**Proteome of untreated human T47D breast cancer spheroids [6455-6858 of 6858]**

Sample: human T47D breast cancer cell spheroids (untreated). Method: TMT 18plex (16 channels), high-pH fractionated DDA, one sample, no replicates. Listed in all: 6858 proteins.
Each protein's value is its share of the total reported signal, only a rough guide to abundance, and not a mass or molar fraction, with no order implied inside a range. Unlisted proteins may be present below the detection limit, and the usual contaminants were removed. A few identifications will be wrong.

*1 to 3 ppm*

| symbol | protein name |
| --- | --- |
| AASDH | Beta-alanine-activating enzyme |
| ABCA5 | Cholesterol transporter ABCA5 |
| ABRACL | Costars family protein ABRACL |
| ACAP3 | Arf-GAP with coiled-coil, ANK repeat and PH domain-containing protein 3 |
| ACTC1 | Actin, alpha cardiac muscle 1 |
| ACVR1B | Activin receptor type-1B |
| ADAMTS15 | A disintegrin and metalloproteinase with thrombospondin motifs 15 |
| ADAT1 | tRNA-specific adenosine deaminase 1 |
| AFG1L | AFG1-like ATPase |
| AGO3 | Protein argonaute-3 |
| ALDH1L2 | Mitochondrial 10-formyltetrahydrofolate dehydrogenase |
| ALKBH7 | Alpha-ketoglutarate-dependent dioxygenase alkB homolog 7, mitochondrial |
| ALKBH8 | tRNA (carboxymethyluridine(34)-5-O)-methyltransferase ALKBH8 |
| ALMS1 | Centrosome-associated protein ALMS1 |
| AMD1 | S-adenosylmethionine decarboxylase proenzyme |
| AMOTL1 | Angiomotin-like protein 1 |
| ANAPC4 | Anaphase-promoting complex subunit 4 |
| ANKRD11 | Ankyrin repeat domain-containing protein 11 |
| ANKRD26 | Ankyrin repeat domain-containing protein 26 |
| ANO8 | Anoctamin-8 |
| ANP32CP | Putative uncharacterized protein ANP32CP |
| AP1S3 | AP-1 complex subunit sigma-3 |
| ASXL2 | Putative Polycomb group protein ASXL2 |
| ATF7 | Cyclic AMP-dependent transcription factor ATF-7 |
| ATG4C | Cysteine protease ATG4C |
| ATP11A | Phospholipid-transporting ATPase IH |
| ATP2C2 | Calcium-transporting ATPase type 2C member 2 |
| ATP9B | Probable phospholipid-transporting ATPase IIB |
| ATXN7 | Ataxin-7 |
| BAP1 | Ubiquitin carboxyl-terminal hydrolase BAP1 |
| BCL6 | B-cell lymphoma 6 protein |
| BCL7A | B-cell CLL/lymphoma 7 protein family member A |
| BCLAF3 | BCLAF1 and THRAP3 family member 3 |
| BCORL1 | BCL-6 corepressor-like protein 1 |
| BICDL2 | BICD family-like cargo adapter 2 |
| BLOC1S1 | Biogenesis of lysosome-related organelles complex 1 subunit 1 |
| BMPR1A | Bone morphogenetic protein receptor type-1A |
| BORCS5 | BLOC-1-related complex subunit 5 |
| BRCA1 | Breast cancer type 1 susceptibility protein |
| C19orf12 | Protein C19orf12 |
| CABLES1 | CDK5 and ABL1 enzyme substrate 1 |
| CAND2 | Cullin-associated NEDD8-dissociated protein 2 |
| CBLB | E3 ubiquitin-protein ligase CBL-B |
| CCDC149 | Coiled-coil domain-containing protein 149 |
| CCDC28A | Coiled-coil domain-containing protein 28A |
| CCDC71L | Coiled-coil domain-containing protein 71L |
| CCDC92 | Coiled-coil domain-containing protein 92 |
| CCP110 | Centriolar coiled-coil protein of 110 kDa |
| CDH10 | Cadherin-10 |
| CDK6 | Cyclin-dependent kinase 6 |
| CEBPD | CCAAT/enhancer-binding protein delta |
| CEP63 | Centrosomal protein of 63 kDa |
| CNNM2 | Metal transporter CNNM2 |
| CNST | Consortin |
| CPNE8 | Copine-8 |
| CREB1 | Cyclic AMP-responsive element-binding protein 1 |
| CTIF | CBP80/20-dependent translation initiation factor |
| DNAJC4 | DnaJ homolog subfamily C member 4 |
| DPYSL4 | Dihydropyrimidinase-related protein 4 |
| DTNB | Dystrobrevin beta |
| DUSP22 | Dual specificity protein phosphatase 22 |
| DVL1 | Segment polarity protein dishevelled homolog DVL-1 |
| DYNLL1 | Dynein light chain 1, cytoplasmic |
| EIF2AK3 | Eukaryotic translation initiation factor 2-alpha kinase 3 |
| EPHB2 | Ephrin type-B receptor 2 |
| EZH1 | Histone-lysine N-methyltransferase EZH1 |
| FADS3 | Fatty acid desaturase 3 |
| FAM219B | Protein FAM219B |
| FAM234B | Protein FAM234B |
| FAM50B | Protein FAM50B |
| FANCB | Fanconi anemia group B protein |
| FAT4 | Protocadherin Fat 4 |
| FBXO33 | F-box only protein 33 |
| FBXW8 | F-box/WD repeat-containing protein 8 |
| FLRT3 | Leucine-rich repeat transmembrane protein FLRT3 |
| FNIP1 | Folliculin-interacting protein 1 |
| FOXP1 | Forkhead box protein P1 |
| FRS2 | Fibroblast growth factor receptor substrate 2 |
| FRY | Protein furry homolog |
| GBA2 | Non-lysosomal glucosylceramidase |
| GNA15 | Guanine nucleotide-binding protein subunit alpha-15 |
| GTF2H1 | General transcription factor IIH subunit 1 |
| GUF1 | Translation factor GUF1, mitochondrial |
| GYG2 | Glycogenin-2 |
| H1-6 | Histone H1t |
| HLA-F | HLA class I histocompatibility antigen, alpha chain F |
| HSF2 | Heat shock factor protein 2 |
| INPP5F | Phosphatidylinositide phosphatase SAC2 |
| INTS6L | Integrator complex subunit 6-like |
| ITPKB | Inositol-trisphosphate 3-kinase B |
| KANSL3 | KAT8 regulatory NSL complex subunit 3 |
| KIAA0586 | Protein TALPID3 |
| KLHDC10 | Kelch domain-containing protein 10 |
| KNL1 | Outer kinetochore KNL1 complex subunit KNL1 |
| KRIT1 | Krev interaction trapped protein 1 |
| LAMA3 | Laminin subunit alpha-3 |
| LAMB3 | Laminin subunit beta-3 |
| LARGE1 | Xylosyl- and glucuronyltransferase LARGE1 |
| LCMT2 | tRNA wybutosine-synthesizing protein 4 |
| LPIN2 | Phosphatidate phosphatase LPIN2 |
| LRIG2 | Leucine-rich repeats and immunoglobulin-like domains protein 2 |
| LRP11 | Low-density lipoprotein receptor-related protein 11 |
| LRP8 | Low-density lipoprotein receptor-related protein 8 |
| LTBP1 | Latent-transforming growth factor beta-binding protein 1 |
| LZTR1 | Leucine-zipper-like transcriptional regulator 1 |
| MAP1A | Microtubule-associated protein 1A |
| MAP3K15 | Mitogen-activated protein kinase kinase kinase 15 |
| MEX3C | RNA-binding E3 ubiquitin-protein ligase MEX3C |
| MIB2 | E3 ubiquitin-protein ligase MIB2 |
| MIGA2 | Mitoguardin 2 |
| MLLT6 | Protein AF-17 |
| MMADHC | Cobalamin trafficking protein CblD |
| MMS22L | Protein MMS22-like |
| MON1A | Vacuolar fusion protein MON1 homolog A |
| MPP2 | MAGUK p55 subfamily member 2 |
| MPPE1 | Metallophosphoesterase 1 |
| MSANTD2 | Myb/SANT-like DNA-binding domain-containing protein 2 |
| MTG1 | Mitochondrial ribosome-associated GTPase 1 |
| MTSS2 | Protein MTSS 2 |
| MTUS1 | Microtubule-associated tumor suppressor 1 |
| NACC2 | Nucleus accumbens-associated protein 2 |
| NCOA7 | Nuclear receptor coactivator 7 |
| NEK4 | Serine/threonine-protein kinase Nek4 |
| NFE2L1 | Endoplasmic reticulum membrane sensor NFE2L1 |
| NIN | Ninein |
| NPRL2 | GATOR1 complex protein NPRL2 |
| NSUN6 | tRNA (cytosine(72)-C(5))-methyltransferase NSUN6 |
| NUDT4B | Diphosphoinositol polyphosphate phosphohydrolase NUDT4B |
| NUDT6 | Nucleoside diphosphate-linked moiety X motif 6 |
| OPHN1 | Oligophrenin-1 |
| P4HA3 | Prolyl 4-hydroxylase subunit alpha-3 |
| PAM | Peptidyl-glycine alpha-amidating monooxygenase |
| PAN2 | PAN2-PAN3 deadenylation complex catalytic subunit PAN2 |
| PAPOLG | Poly(A) polymerase gamma |
| PAXIP1 | PAX-interacting protein 1 |
| PDE8A | High affinity cAMP-specific and IBMX-insensitive 3',5'-cyclic phosphodiesterase 8A |
| PGPEP1 | Pyroglutamyl-peptidase 1 |
| PHACTR2 | Phosphatase and actin regulator 2 |
| PIGG | GPI ethanolamine phosphate transferase 2, catalytic subunit |
| PKP1 | Plakophilin-1 |
| PLEKHG4 | Puratrophin-1 |
| POLG2 | DNA polymerase subunit gamma-2 |
| PPFIBP2 | Liprin-beta-2 |
| PPP2R2D | Serine/threonine-protein phosphatase 2A 55 kDa regulatory subunit B delta isoform |
| PPP3CC | Serine/threonine-protein phosphatase 2B catalytic subunit gamma isoform |
| PRADC1 | Protease-associated domain-containing protein 1 |
| PRAG1 | Inactive tyrosine-protein kinase PRAG1 |
| PRKAG2 | 5'-AMP-activated protein kinase subunit gamma-2 |
| PRKAR1B | cAMP-dependent protein kinase type I-beta regulatory subunit |
| PRR12 | Proline-rich protein 12 |
| PRR14L | Protein PRR14L |
| PSD3 | PH and SEC7 domain-containing protein 3 |
| PSEN2 | Presenilin-2 |
| PTPN13 | Tyrosine-protein phosphatase non-receptor type 13 |
| PTPRE | Receptor-type tyrosine-protein phosphatase epsilon |
| PUS10 | tRNA pseudouridine synthase Pus10 |
| PXDC1 | PX domain-containing protein 1 |
| RAB28 | Ras-related protein Rab-28 |
| RAD54L2 | Helicase ARIP4 |
| RAP2A | Ras-related protein Rap-2a |
| RAPGEF1 | Rap guanine nucleotide exchange factor 1 |
| RASA4B | Ras GTPase-activating protein 4B |
| RASSF8 | Ras association domain-containing protein 8 |
| REST | RE1-silencing transcription factor |
| REV3L | DNA polymerase zeta catalytic subunit |
| RGP1 | RAB6A-GEF complex partner protein 2 |
| RGS12 | Regulator of G-protein signaling 12 |
| RMND5A | E3 ubiquitin-protein transferase RMND5A |
| RNF10 | E3 ubiquitin-protein ligase RNF10 |
| RPUSD1 | RNA pseudouridylate synthase domain-containing protein 1 |
| RSL24D1 | Probable ribosome biogenesis protein RLP24 |
| SECISBP2L | Selenocysteine insertion sequence-binding protein 2-like |
| SERPINA5 | Plasma serine protease inhibitor |
| SESTD1 | SEC14 domain and spectrin repeat-containing protein 1 |
| SHANK2 | SH3 and multiple ankyrin repeat domains protein 2 |
| SHQ1 | Protein SHQ1 homolog |
| SHROOM4 | Protein Shroom4 |
| SKA1 | SKA complex subunit 1 |
| SLC16A2 | Monocarboxylate transporter 8 |
| SLC25A23 | Mitochondrial adenyl nucleotide antiporter SLC25A23 |
| SLC25A38 | Mitochondrial glycine transporter |
| SLC9A8 | Sodium/hydrogen exchanger 8 |
| SLIT3 | Slit homolog 3 protein |
| SLX4 | Structure-specific endonuclease subunit SLX4 |
| SNAPC3 | snRNA-activating protein complex subunit 3 |
| SNCB | Beta-synuclein |
| SNTB1 | Beta-1-syntrophin |
| SOS2 | Son of sevenless homolog 2 |
| SPATA2 | Spermatogenesis-associated protein 2 |
| SPTB | Spectrin beta chain, erythrocytic |
| SRF | Serum response factor |
| SRGAP1 | SLIT-ROBO Rho GTPase-activating protein 1 |
| SSBP4 | Single-stranded DNA-binding protein 4 |
| STEAP1 | STEAP1 protein |
| STN1 | CST complex subunit STN1 |
| STON2 | Stonin-2 |
| STRIP2 | Striatin-interacting protein 2 |
| SULT1A4 | Sulfotransferase 1A4 |
| SYT1 | Synaptotagmin-1 |
| TAPBPL | Tapasin-related protein |
| TBX2 | T-box transcription factor TBX2 |
| TDRD3 | Tudor domain-containing protein 3 |
| TEDC1 | Tubulin epsilon and delta complex protein 1 |
| TERF1 | Telomeric repeat-binding factor 1 |
| TFAP2D | Transcription factor AP-2-delta |
| TGFB2 | Transforming growth factor beta-2 proprotein |
| TMEM168 | Transmembrane protein 168 |
| TMEM62 | Transmembrane protein 62 |
| TMPRSS13 | Transmembrane protease serine 13 |
| TNIK | TRAF2 and NCK-interacting protein kinase |
| TRAF3IP2 | E3 ubiquitin ligase TRAF3IP2 |
| TSPYL2 | Testis-specific Y-encoded-like protein 2 |
| TSTD2 | Thiosulfate sulfurtransferase/rhodanese-like domain-containing protein 2 |
| TUBG2 | Tubulin gamma-2 chain |
| TUBGCP5 | Gamma-tubulin complex component 5 |
| TUBGCP6 | Gamma-tubulin complex component 6 |
| UBTD2 | Ubiquitin domain-containing protein 2 |
| UPRT | Uracil phosphoribosyltransferase homolog |
| VLDLR | Very low-density lipoprotein receptor |
| VWA5A | von Willebrand factor A domain-containing protein 5A |
| WNK3 | Serine/threonine-protein kinase WNK3 |
| WRN | Bifunctional 3'-5' exonuclease/ATP-dependent helicase WRN |
| XPA | DNA repair protein complementing XP-A cells |
| ZC3H12C | Probable ribonuclease ZC3H12C |
| ZCCHC17 | Zinc finger CCHC domain-containing protein 17 |
| ZFAND6 | AN1-type zinc finger protein 6 |
| ZFHX3 | Zinc finger homeobox protein 3 |
| ZNF14 | Zinc finger protein 14 |
| ZNF143 | Zinc finger protein 143 |
| ZNF16 | Zinc finger protein 16 |
| ZNF274 | Neurotrophin receptor-interacting factor homolog |
| ZNF277 | Zinc finger protein 277 |
| ZNF317 | Zinc finger protein 317 |
| ZNF319 | Zinc finger protein 319 |
| ZNF45 | Zinc finger protein 45 |
| ZNF532 | Zinc finger protein 532 |
| ZNF646 | Zinc finger protein 646 |
| ZNF701 | Zinc finger protein 701 |
| ZNF718 | Zinc finger protein 718 |
| ZNF808 | Zinc finger protein 808 |
| ZSCAN5DP | Putative zinc finger and SCAN domain-containing protein 5D |
| ZWILCH | Protein zwilch homolog |
| ZXDC | Zinc finger protein ZXDC |

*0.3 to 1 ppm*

| gene | protein name |
| --- | --- |
| ABCC4 | ATP-binding cassette sub-family C member 4 |
| ACTR3B | Actin-related protein 3B |
| ADAT2 | tRNA-specific adenosine deaminase 2 |
| AKR1B15 | Aldo-keto reductase family 1 member B15 |
| ANGPT1 | Angiopoietin-1 |
| ANK2 | Ankyrin-2 |
| ANKS3 | Ankyrin repeat and SAM domain-containing protein 3 |
| ARHGAP39 | Rho GTPase-activating protein 39 |
| ARHGAP42 | Rho GTPase-activating protein 42 |
| ARMCX5 | Armadillo repeat-containing X-linked protein 5 |
| ARNT2 | Aryl hydrocarbon receptor nuclear translocator 2 |
| ASB1 | Ankyrin repeat and SOCS box protein 1 |
| ATP2B2 | Plasma membrane calcium-transporting ATPase 2 |
| B3GNT9 | UDP-GlcNAc:betaGal beta-1,3-N-acetylglucosaminyltransferase 9 |
| BBS7 | BBSome complex member BBS7 |
| BET1L | BET1-like protein |
| BLTP3B | Bridge-like lipid transfer protein family member 3B |
| BRPF1 | Peregrin |
| CDH2 | Cadherin-2 |
| COBL | Protein cordon-bleu |
| CPS1 | Carbamoyl-phosphate synthase [ammonia], mitochondrial |
| CRPPA | D-ribitol-5-phosphate cytidylyltransferase |
| CSPP1 | Centrosome and spindle pole-associated protein 1 |
| CST1 | Cystatin-SN |
| DAPK1 | Death-associated protein kinase 1 |
| DET1 | DET1 homolog |
| DIS3L | DIS3-like exonuclease 1 |
| DLG4 | Disks large homolog 4 |
| DNAAF2 | Protein kintoun |
| DOCK8 | Dedicator of cytokinesis protein 8 |
| DOK1 | Docking protein 1 |
| DPY30 | Protein dpy-30 homolog |
| EEIG2 | EEIG family member 2 |
| FANCG | Fanconi anemia group G protein |
| FASTKD1 | FAST kinase domain-containing protein 1, mitochondrial |
| FBF1 | Fas-binding factor 1 |
| FCHSD2 | F-BAR and double SH3 domains protein 2 |
| FHDC1 | FH2 domain-containing protein 1 |
| GID4 | Glucose-induced degradation protein 4 homolog |
| GPALPP1 | GPALPP motifs-containing protein 1 |
| HACE1 | E3 ubiquitin-protein ligase HACE1 |
| HSP90B2P | Putative endoplasmin-like protein |
| HSPA1L | Heat shock 70 kDa protein 1-like |
| HSPBAP1 | HSPB1-associated protein 1 |
| INSR | Insulin receptor |
| IQSEC1 | IQ motif and SEC7 domain-containing protein 1 |
| KSR1 | Kinase suppressor of Ras 1 |
| LARP1B | La-related protein 1B |
| LRRCC1 | Leucine-rich repeat and coiled-coil domain-containing protein 1 |
| LYSMD3 | LysM and putative peptidoglycan-binding domain-containing protein 3 |
| MACC1 | Metastasis-associated in colon cancer protein 1 |
| MAP3K3 | Mitogen-activated protein kinase kinase kinase 3 |
| MAST4 | Microtubule-associated serine/threonine-protein kinase 4 |
| MBTD1 | MBT domain-containing protein 1 |
| MCOLN3 | Mucolipin-3 |
| MEX3A | RNA-binding protein MEX3A |
| MIS18BP1 | Mis18-binding protein 1 |
| MITF | Microphthalmia-associated transcription factor |
| MOCOS | Molybdenum cofactor sulfurase |
| MOCS1 | Molybdenum cofactor biosynthesis protein 1 |
| MRTFA | Myocardin-related transcription factor A |
| MTRFR | Mitochondrial translation release factor in rescue |
| MUC19 | Mucin-19 |
| MYH2 | Myosin-2 |
| MYO1A | Unconventional myosin-Ia |
| NGEF | Ephexin-1 |
| NOXA1 | NADPH oxidase activator 1 |
| PALMD | Palmdelphin |
| PASK | PAS domain-containing serine/threonine-protein kinase |
| PCDHB9 | Protocadherin beta-9 |
| PDXP | Chronophin |
| PDZRN3 | E3 ubiquitin-protein ligase PDZRN3 |
| PIK3CD | Phosphatidylinositol 4,5-bisphosphate 3-kinase catalytic subunit delta isoform |
| PIK3R3 | Phosphatidylinositol 3-kinase regulatory subunit gamma |
| PITPNC1 | Cytoplasmic phosphatidylinositol transfer protein 1 |
| PLXNA2 | Plexin-A2 |
| POLK | DNA polymerase kappa |
| PRMT2 | Protein arginine N-methyltransferase 2 |
| PRTFDC1 | Phosphoribosyltransferase domain-containing protein 1 |
| PSRC1 | Proline/serine-rich coiled-coil protein 1 |
| PTPDC1 | Protein tyrosine phosphatase domain-containing protein 1 |
| RAB39B | Ras-related protein Rab-39B |
| RBM23 | Probable RNA-binding protein 23 |
| RFWD3 | E3 ubiquitin-protein ligase RFWD3 |
| RHOBTB1 | Rho-related BTB domain-containing protein 1 |
| RHPN1 | Rhophilin-1 |
| RIPK4 | Receptor-interacting serine/threonine-protein kinase 4 |
| RMI1 | RecQ-mediated genome instability protein 1 |
| RNF19B | E3 ubiquitin-protein ligase RNF19B |
| S1PR5 | Sphingosine 1-phosphate receptor 5 |
| SASS6 | Spindle assembly abnormal protein 6 homolog |
| SBNO2 | Protein strawberry notch homolog 2 |
| SHKBP1 | SH3KBP1-binding protein 1 |
| SIPA1L2 | Signal-induced proliferation-associated 1-like protein 2 |
| SLC26A6 | Solute carrier family 26 member 6 |
| SLC39A1 | Zinc transporter ZIP1 |
| SLX4IP | Protein SLX4IP |
| SMARCD3 | SWI/SNF-related matrix-associated actin-dependent regulator of chromatin subfamily D member 3 |
| SNX14 | Sorting nexin-14 |
| SSH1 | Protein phosphatase Slingshot homolog 1 |
| STMN3 | Stathmin-3 |
| SYT15 | Synaptotagmin-15 |
| TBC1D8B | TBC1 domain family member 8B |
| TBL1X | F-box-like/WD repeat-containing protein TBL1X |
| TEAD2 | Transcriptional enhancer factor TEF-4 |
| TFDP1 | Transcription factor Dp-1 |
| TIGD2 | Tigger transposable element-derived protein 2 |
| TLE2 | Transducin-like enhancer protein 2 |
| TMEM41B | Transmembrane protein 41B |
| TNRC18 | Trinucleotide repeat-containing gene 18 protein |
| TRAF3 | TNF receptor-associated factor 3 |
| TRIM14 | Tripartite motif-containing protein 14 |
| TRIM2 | Tripartite motif-containing protein 2 |
| TRIM22 | E3 ubiquitin-protein ligase TRIM22 |
| TRIM36 | E3 ubiquitin-protein ligase TRIM36 |
| TRIM62 | E3 ubiquitin-protein ligase TRIM62 |
| TTC14 | Tetratricopeptide repeat protein 14 |
| TTC3 | E3 ubiquitin-protein ligase TTC3 |
| UBA52 | Ubiquitin-ribosomal protein eL40 fusion protein |
| ULK2 | Serine/threonine-protein kinase ULK2 |
| VSIG10 | V-set and immunoglobulin domain-containing protein 10 |
| ZCCHC4 | rRNA N(6)-adenosine-methyltransferase ZCCHC4 |
| ZGRF1 | 5'-3' DNA helicase ZGRF1 |
| ZKSCAN8 | Zinc finger protein with KRAB and SCAN domains 8 |
| ZNF184 | Zinc finger protein 184 |
| ZNF189 | Zinc finger protein 189 |
| ZNF248 | Zinc finger protein 248 |
| ZNF503 | Zinc finger protein 503 |
| ZNF644 | Zinc finger protein 644 |
| ZNF7 | Zinc finger protein 7 |
| ZNF845 | Zinc finger protein 845 |

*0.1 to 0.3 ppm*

| gene name | protein name |
| --- | --- |
| ABCC6 | ATP-binding cassette sub-family C member 6 |
| ALDH1A1 | Aldehyde dehydrogenase 1A1 |
| APBA2 | Amyloid-beta A4 precursor protein-binding family A member 2 |
| BICD1 | Protein bicaudal D homolog 1 |
| CDH24 | Cadherin-24 |
| MTMR11 | Myotubularin-related protein 11 |
| MTRF1L | Peptide chain release factor 1-like, mitochondrial |
| N4BP2 | NEDD4-binding protein 2 |
| NOTCH1 | Neurogenic locus notch homolog protein 1 |
| NSD1 | Histone-lysine N-methyltransferase, H3 lysine-36 specific |
| SETD5 | Histone-lysine N-methyltransferase SETD5 |
| SKAP2 | Src kinase-associated phosphoprotein 2 |
| SLITRK6 | SLIT and NTRK-like protein 6 |
| STIL | SCL-interrupting locus protein |
| STON1 | Stonin-1 |
| TARS3 | Threonine--tRNA ligase 2, cytoplasmic |
| TUBA1A | Tubulin alpha-1A chain |
| WASHC2C | WASH complex subunit 2C |
| ZKSCAN4 | Zinc finger protein with KRAB and SCAN domains 4 |
| ZNF263 | Zinc finger protein 263 |
| ZNF300 | Zinc finger protein 300 |
| ZNF8 | Zinc finger protein 8 |

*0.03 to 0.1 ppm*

| gene | protein |
| --- | --- |
| AHCYL2 | Adenosylhomocysteinase 3 |
| ATP6V1B1 | V-type proton ATPase subunit B, kidney isoform |
| CCDC106 | Coiled-coil domain-containing protein 106 |
| JUN | Transcription factor Jun |
| MARK4 | MAP/microtubule affinity-regulating kinase 4 |
| RGPD8 | RANBP2-like and GRIP domain-containing protein 8 |
| SH3GL2 | Endophilin-A1 |
| TAGLN3 | Transgelin-3 |